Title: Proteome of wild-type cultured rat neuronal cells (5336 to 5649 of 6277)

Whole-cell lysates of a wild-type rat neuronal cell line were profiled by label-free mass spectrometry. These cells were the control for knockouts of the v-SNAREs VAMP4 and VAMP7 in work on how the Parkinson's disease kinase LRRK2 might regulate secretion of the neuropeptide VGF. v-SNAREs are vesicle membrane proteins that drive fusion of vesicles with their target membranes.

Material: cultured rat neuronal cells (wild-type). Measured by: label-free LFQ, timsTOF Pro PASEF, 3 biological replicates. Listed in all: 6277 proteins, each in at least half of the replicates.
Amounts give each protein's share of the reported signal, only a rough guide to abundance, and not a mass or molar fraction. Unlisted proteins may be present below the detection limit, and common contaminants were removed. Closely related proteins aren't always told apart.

gene_name	accession	abundance (ppm)	seen_in
Nptxr	O35764	10	3/3
Ddx47	G3V727	10	3/3
Marchf6	F1M1F1	10	3/3
Pex19	Q9QYU1	10	3/3
Rps19bp1	A0A0U1RRW3	10	3/3
Cdc42ep4	B1WC33	10	3/3
Dock9	F1LSM8	10	3/3
Efr3a	D4ADS9	10	3/3
Usp31	D3ZU27	10	3/3
Gramd4	F1LYJ8	10	3/3
Dpyd	O89000	10	3/3
Epg5	A0A0G2JZ84	10	3/3
Mpp7	Q5U2Y3	10	3/3
Ap1ar	A0A0G2K0K6	10	3/3
Rhod	D4ADM8	10	3/3
Dapk3	O88764	10	3/3
Steep1	D4A067	10	3/3
Mid1ip1	Q6P7D5	10	3/3
Zfand1	D3ZQI4	10	3/3
Il10rb	D3ZM36	10	3/3
Wwc3	M0R8P6	10	3/3
Pitpnm1	Q5U2N3	10	3/3
Zdhhc5	Q2THW7	10	3/3
N4bp1	D3ZT79	10	3/3
Mrm3	D3ZQG0	10	3/3
Dhx37	D4A1R0	10	3/3
Zfp787	D3ZDN6	10	3/3
Mbp	Q5XFW1	10	3/3
Slc35g2	Q5M7A3	10	3/3
Mrps18c	D4A4V1	10	3/3
Pdp2	O88484	10	3/3
Chaf1a	M0R3S3	10	3/3
Ppp1r9a	O35867	10	3/3
Orc4	Q6P9Z8	10	3/3
Coa7	D4AC65	9.9	3/3
Ppp1r12b	D3ZIC4	9.9	2/3
Rngtt	D3ZH30	9.9	3/3
Clp1	Q5PQL4	9.9	3/3
Phc2	D4A0M3	9.9	3/3
Dipk1b	Q5FVL3	9.9	3/3
Mgmt	P24528	9.9	3/3
Tnks	D3Z8Q6	9.9	3/3
Itpr1	P29994	9.8	3/3
Hsf1	F1MAF1	9.8	3/3
Itgb1bp1	B5DFL3	9.8	3/3
Rab11fip2	D3ZD48	9.8	3/3
Mcrs1	G3V9E0	9.8	3/3
Thada	D3ZVT2	9.8	3/3
Pkp4	F1M2K6	9.8	3/3
Dnase2	Q9QZK8	9.8	3/3
LOC501503	A0A0G2K002	9.8	3/3
Slx9	Q5XII4	9.8	3/3
Slain2	G3V6A2	9.7	3/3
Foxred1	D3ZEH2	9.7	3/3
Alkbh8	D3ZK29	9.7	3/3
Pdlim2	Q6AYD6	9.7	3/3
Cep55	Q4V7C8	9.7	3/3
Uimc1	Q5PQK4	9.7	3/3
Lhpp	Q5I0D5	9.7	3/3
Terf2	D3ZJF7	9.7	3/3
St14	Q9JJI7	9.7	3/3
Ccnl1	Q9R1Q2	9.7	3/3
Nifk	Q5RJM0	9.6	3/3
Rbm28	D4A5K7	9.6	3/3
Fbxw11	A0A0G2JVE0	9.6	3/3
Senp1	F1LVT6	9.6	3/3
Nadsyn1	Q812E8	9.6	3/3
Strada	Q7TNZ6	9.6	3/3
Iqcb1	D4A6J0	9.6	3/3
Bbs9	A0A1B0GWY0	9.6	3/3
Frmd4a	A0A0G2K2R0	9.6	3/3
Cadm4	Q1WIM1	9.6	3/3
Mpdz	O55164	9.6	3/3
Wdfy2	D4A0J0	9.6	3/3
Znf24	Q7TNK3	9.6	3/3
C9orf72	Q66HC3	9.6	3/3
Psmd10	Q9Z2X3	9.6	3/3
Gfm2	Q5BJP6	9.6	3/3
Reep1	D4A193	9.6	3/3
Bloc1s6	Q4V8A6	9.6	3/3
Zhx3	Q80Z36	9.5	3/3
Nrbp2	A0A0G2JT23	9.5	3/3
Med24	Q4V8B3	9.5	3/3
Osbpl5	G3V8S8	9.5	3/3
Q4G008	Q4G008	9.5	3/3
Tbc1d24	D4A3Z3	9.5	3/3
Asnsd1	D3ZWR3	9.5	3/3
Gpatch11	F1LV52	9.5	3/3
Rbm6	D4ACW0	9.5	3/3
Paxbp1	D4A8C8	9.5	3/3
Pcgf6	Q5XI70	9.5	3/3
Snx30	D4A060	9.4	3/3
Hoxc8/Hoxb8	P18866	9.4	3/3
Rictor	F1M4J0	9.4	3/3
Akt2	P47197	9.4	3/3
Adck5	G3V9I7	9.4	3/3
Ptar1	D3ZWG9	9.4	3/3
Cnnm4	P0C588	9.4	3/3
Shcbp1	A0A0G2K2J0	9.3	3/3
Arhgef37	A1IGU3	9.3	3/3
Ttc7b	A0A0G2JXJ6	9.3	3/3
C2cd5	A0A0G2K543	9.3	3/3
Tanc1	Q6F6B3	9.3	3/3
Vash1	D4AE85	9.3	3/3
Med30	D3ZG00	9.3	3/3
Lgr5	D4AC13	9.3	3/3
Ralgapa2	P86411	9.3	3/3
Hps3	D3ZGG8	9.2	3/3
Atxn1l	D3ZBC4	9.2	3/3
Dnajc1	F1LVX1	9.2	3/3
Tmtc4	A0A0G2K726	9.2	3/3
Serpini1	Q9JLD2	9.2	3/3
Map3k7	P0C8E4	9.2	3/3
LOC100911267	B5DF04	9.2	3/3
Tmem161a	F7EZW5	9.2	2/3
Hirip3	E9PSX7	9.2	3/3
Ift172	Q9JKU3	9.2	3/3
Pheta2	D4A374	9.2	3/3
Osbpl10	F1LWM8	9.2	3/3
Ebf1	Q63398	9.2	3/3
Luzp1	Q9ESV1	9.2	3/3
Ric1	D4A224	9.1	3/3
Sgk3	Q8R4V0	9.1	3/3
Mettl18	Q4KM84	9.1	3/3
Trpm4	Q9ESQ5	9.1	3/3
Scarb1	P97943	9.1	3/3
Cacul1	Q5XI53	9.1	3/3
Mtrr	Q498R1	9.1	3/3
Tmem106a	Q5BK83	9.1	3/3
Ncapd2	A0A0G2JWH3	9.1	3/3
Rnls	Q5U2W9	9.1	3/3
Limk2	P53670	9.1	3/3
Dohh	Q5PPJ4	9.1	3/3
Hand2	P61295	9.1	3/3
Stk11	D4AE59	9	3/3
Scn7a	F1LQQ7	9	3/3
Coq3	Q63159	9	3/3
Mau2	D3Z8G8	9	3/3
Retsat	Q8VHE9	9	3/3
Cip2a	D3ZF50	9	3/3
LOC686349	D4A9J4	9	3/3
Chlsn	Q5I0E3	9	3/3
Caskin1	Q8VHK2	8.9	3/3
Dcun1d2	D4AD48	8.9	3/3
Samd4a	B5DF21	8.9	3/3
Zfp629	D3ZJW5	8.9	3/3
Repin1	Q68H95	8.9	3/3
Garre1	F1M037	8.8	3/3
Commd4	A0A0G2K6N9	8.8	3/3
Arhgap29	Q5PQJ5	8.8	2/3
RT1-CE2	A0A2P1NRX6	8.8	3/3
Pank3	D3ZUQ7	8.8	3/3
P4ha2	A0A0G2JYL4	8.8	3/3
Utp4	Q5I0C9	8.8	3/3
Casp6	O35397	8.8	3/3
Zfp346	A0A0G2K7Z1	8.8	3/3
Mapk13	Q9WTY9	8.8	3/3
Larp4	A0A0G2K8A9	8.8	3/3
Rtn4rl1	Q80WD0	8.8	3/3
Mpped2	B1WBP0	8.8	3/3
Tubgcp5	D4A2A9	8.8	3/3
Rnf7	D3Z8P1	8.7	3/3
Zfp92	M0R9E7	8.7	3/3
Coro2b	F1LMV9	8.7	3/3
Eri3	M0R8C5	8.7	3/3
Bbx	A1L1L0	8.7	3/3
Ep400	D3ZQ89	8.7	3/3
Aar2	B1WC03	8.7	3/3
Snx32	F1LU14	8.7	3/3
Lipa	Q64194	8.7	3/3
C1qtnf4	F7EUJ8	8.6	3/3
Fbxo10	A0A1B0GWU1	8.6	3/3
Setx	D4AEB3	8.6	3/3
Rpl7l1	D4A1K2	8.6	3/3
Dus2	B0BN89	8.6	3/3
Ydjc	G3V683	8.6	3/3
Tango2	D3ZY86	8.6	3/3
Dmac2	Q5I0I4	8.6	3/3
Srebf2	Q3T1I5	8.6	3/3
Myo19	D3Z8I9	8.6	3/3
Senp6	F1LU78	8.6	3/3
Ap4m1	Q2PWT8	8.6	3/3
Sema5a	D3ZTD8	8.6	3/3
Med25	D3ZJW8	8.6	3/3
Usf2	Q63665	8.6	3/3
Slc25a35	B0BNI6	8.6	3/3
Bmp3	P49002	8.6	3/3
Saraf	Q6AYN2	8.6	3/3
Brix1	Q4QQT6	8.5	3/3
Bak1	Q9JK59	8.5	3/3
Morn4	Q5BJS9	8.5	3/3
Ncoa6	G3V8C9	8.5	3/3
Soat1	O70536	8.5	3/3
Zfp36l2	D3ZHK9	8.5	3/3
Ldhd	A0A0G2K1W9	8.5	3/3
Txnip	Q5M7W1	8.5	3/3
Galnt3	Q58A69	8.5	3/3
Khdc4	F1LM38	8.5	3/3
Appbp2	A5HK05	8.5	3/3
Klhdc10	Q5U3Y0	8.5	3/3
Pbx1	F7EV88	8.5	3/3
Map4k3	Q924I2	8.5	3/3
Sort1	O54861	8.5	3/3
Wrn	F1LTH9	8.5	3/3
Rimbp2	Q9JIR1	8.5	3/3
Gdpd5	G3V9L7	8.5	3/3
Tmem179b	D3ZRN1	8.5	3/3
Ftsj3	Q5RJT2	8.5	3/3
Stag1	A0A0G2K9G6	8.5	3/3
Pald1	D3ZCT5	8.5	3/3
Ctdnep1	Q3B7T6	8.5	3/3
Idua	D3ZE16	8.5	3/3
Thg1l	Q5M965	8.5	3/3
Obi1	D3ZAB6	8.5	3/3
Klk6	O54854	8.4	3/3
Sybu	F1LUC0	8.4	3/3
Traf7	B1WBW7	8.4	3/3
Mon1a	B1WC06	8.4	3/3
Raf1	P11345	8.4	3/3
Ctnna2	A0A0G2JY03	8.4	3/3
Nsmce2	Q4V8A0	8.4	3/3
Atn1	P54258	8.4	3/3
Kctd10	Q7TPL3	8.4	3/3
Usp16	Q2KJ09	8.4	3/3
Cacnb3	P54287	8.3	3/3
Taf9/Taf9b	Q5BKE0	8.3	3/3
Mief1	Q5XIS8	8.3	3/3
Mpp3	O88954	8.3	3/3
Abcg3l2	A0A0G2JTZ9	8.3	3/3
Ap4b1	D4AD35	8.3	3/3
Tmem201	D3ZBW3	8.3	3/3
Lactb	D3ZFJ6	8.3	3/3
Diablo	Q5RK17	8.3	2/3
Noc4l	Q5I0I8	8.2	3/3
Rimoc1	A0A0G2JVL5	8.2	3/3
Zfyve26	D4A8G9	8.2	3/3
Helz	D4ADZ6	8.2	3/3
Nrsn1	G3V892	8.2	3/3
Lmtk2	D3ZBH5	8.2	3/3
Ankrd13d	D3ZUJ7	8.2	3/3
Adck2	D3ZRE6	8.2	3/3
Foxj3	A0A0G2JWM4	8.2	3/3
Mthfs	Q5M9F6	8.2	3/3
Polr3h	B2RZB0	8.1	3/3
Stk10	E9PTG8	8.1	3/3
Chmp5	Q4QQV8	8.1	2/3
Poglut2	B5DFA5	8.1	3/3
Crbn	Q56AP7	8.1	3/3
Ercc3	Q4G005	8.1	3/3
A0A0G2K7X7	A0A0G2K7X7	8.1	3/3
Fam219b	A0A0G2JWV6	8.1	3/3
Gtse1	D3ZPA8	8.1	3/3
Taok3	Q53UA7	8.1	3/3
Ddx59	Q66HG7	8.1	3/3
Spata2L	D4A9H7	8.1	3/3
Nek1	A0A0G2K5C7	8.1	3/3
Tecpr1	Q3ZBA0	8	3/3
Pars2	Q5M7W7	8	3/3
Bmp2k	Q3SYQ0	8	3/3
Snx10	Q5BJX4	8	3/3
Cemip2	D3ZZ19	8	3/3
Krit1	G3V8Z6	8	3/3
Gfod1	D3ZR63	8	3/3
Thoc2	F1M0V4	8	3/3
Ablim2	Q6KC51	8	3/3
Cln8	Q6AYM9	8	3/3
Metap1d	G3V670	7.9	3/3
Dgkq	D3ZEY4	7.9	3/3
Orc3	Q4R180	7.9	3/3
Smap2	B1WBX6	7.9	3/3
Tmem192	Q5U1Y0	7.9	2/3
Kank1	D4AE58	7.9	3/3
Plekhf2	B1WBV4	7.9	3/3
Gabpb2	D3ZSD3	7.9	3/3
Irak3	B2RYC8	7.9	3/3
Fyco1	D3Z9D2	7.9	3/3
Ints8	D3ZLQ6	7.8	3/3
Cbx4	M0RAR7	7.8	3/3
Snx14	B1H290	7.8	3/3
Fbxl3	G3V9P4	7.8	3/3
Ncbp3	D3ZXL5	7.8	3/3
Npr2	P16067	7.8	3/3
Tab2	Q5U303	7.8	3/3
Ctcf	Q9R1D1	7.8	3/3
Rbsn	D3ZL11	7.8	3/3
A0A0G2KA88	A0A0G2KA88	7.8	3/3
Brat1	D3ZSM9	7.8	3/3
Ttk	D4A4S7	7.8	3/3
Wdr19	F1LV01	7.8	3/3
Abhd1	Q5RK23	7.8	3/3
Pbrm1	D3ZT52	7.8	3/3
Snapin	P60192	7.8	3/3
Rbfa	A0A0G2K1B0	7.8	3/3
Commd3	Q6P9U3	7.8	3/3
Rapgef1	F1M8L9	7.8	3/3
Pnisr	F1MAQ8	7.8	3/3
Sgf29	P0C606	7.8	3/3
Foxo1	G3V7R4	7.8	3/3
Ttc4	A0A140UHY1	7.8	3/3
Zfp869	D3ZKK4	7.8	3/3
Zdhhc21	Q2TGI9	7.8	3/3
Casp9	Q9JHK1	7.7	3/3
Kdm5c	V9GW19	7.7	3/3
Kin	D3ZRI6	7.7	3/3
Pak1ip1	Q32PZ0	7.7	3/3
Noc2l	Q3T1I0	7.7	3/3
Trub1	Q5M934	7.7	3/3
Upf2	D3ZT03	7.7	3/3
Polr1a	O54889	7.7	3/3
Asap2	A0A0G2K808	7.7	3/3
Cpe	P15087	7.7	3/3
Gemin6	Q5JCM4	7.7	3/3
Ttc38	D4ACL2	7.7	3/3
RT1-DMb	Q6MGA7	7.7	3/3